**Protein farnesyltransferase subunit beta (fntb), Danio rerio**

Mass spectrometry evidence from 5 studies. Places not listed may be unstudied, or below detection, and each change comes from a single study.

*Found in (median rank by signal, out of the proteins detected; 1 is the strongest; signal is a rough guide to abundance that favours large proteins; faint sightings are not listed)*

- PAC2 cells [rank 1800 of 6400 (1 study)]
- embryo [rank 2700 of 3800 (1 study)]
- sperm [rank 3000 of 4700 (1 study)]
- larval trunk [rank 3800 of 6800 (1 study)]
- larva [rank 3700 of 6000 (1 study)]